Title: Sus scrofa LGMN – Legumain

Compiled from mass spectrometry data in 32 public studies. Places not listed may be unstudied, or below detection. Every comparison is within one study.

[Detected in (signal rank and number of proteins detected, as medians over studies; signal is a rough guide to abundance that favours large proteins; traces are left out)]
  blood plasma: no. 170 of 1000 (1 study)
  glomerulus: no. 210 of 1400 (1 study)
  kidney: no. 340 of 3300 (1 study)
  pancreatic ductal organoids: no. 660 of 8300 (1 study)
  cerebrospinal fluid: no. 210 of 740 (1 study)
  liver: no. 530 of 3700 (2 studies, 350 to 720)
  duodenum: no. 530 of 3500 (1 study)
  blood serum: no. 200 of 320 (1 study)
  stomach fundus: no. 570 of 2400 (1 study)
  peripheral blood mononuclear cells: no. 750 of 2800 (1 study)
  lung: no. 1100 of 4600 (1 study)
  stomach pylorus: no. 890 of 3000 (1 study)
  endometrium: no. 1200 of 5100 (1 study)
  lung: no. 1100 of 4200 (2 studies, 900 to 1400)
  longissimus dorsi muscle: no. 1300 of 5100 (1 study)
  lung lower lobe: no. 1100 of 3200 (1 study)
  small intestine submucosa: no. 770 of 1300 (1 study)
  jejunum (Sus scrofa domesticus with Porcine epidemic diarrhea virus): no. 760 of 1300 (1 study)
  left ventricle: no. 1600 of 5000 (1 study)
  jejunum: no. 1300 of 3500 (1 study)
  pituitary gland: no. 1800 of 6400 (1 study)
  heart left ventricle: no. 1400 of 3500 (1 study)
  lung upper lobe: no. 1300 of 2900 (1 study)
  right atrium: no. 1700 of 5200 (1 study)
  right ventricle: no. 1700 of 5000 (1 study)
  jejunum: no. 890 of 1300 (1 study)
  left atrium: no. 1900 of 5200 (1 study)
  vocal fold: no. 1100 of 1600 (1 study)
  airway leukocytes: no. 1400 of 2400 (1 study)
  IPEC-J2 cells: no. 1400 of 2000 (1 study)
  anterior pituitary cells: no. 2600 of 6400 (1 study)
  pancreas: no. 2600 of 6500 (2 studies, 2000 to 3200)

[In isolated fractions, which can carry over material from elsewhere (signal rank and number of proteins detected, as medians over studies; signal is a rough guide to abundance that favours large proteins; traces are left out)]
  kidney, cytosol: no. 160 of 1600 (1 study)
  liver, microsomes: no. 220 of 1600 (1 study)
  liver, microsomes: no. 240 of 1800 (1 study)
  blood plasma, depleted of abundant proteins: no. 220 of 1100 (1 study)
  seminal plasma, extracellular vesicles: no. 360 of 1700 (3 studies, 240 to 390)

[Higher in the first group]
  Duchenne muscular dystrophy model (DMD exon 52 deletion) vs wild type [skeletal muscle (tibialis cranialis) of 3.5-month-old pigs]: 3.3-fold (n=3)

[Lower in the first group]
  6 months vs 0 months old, large-body Lijiang pigs [longissimus dorsi muscle of large-body Lijiang pigs]: 2.4-fold (n=3)
  6 months vs 0 months old, small-body Lijiang pigs [longissimus dorsi muscle of small-body Lijiang pigs]: 1.5-fold (n=3)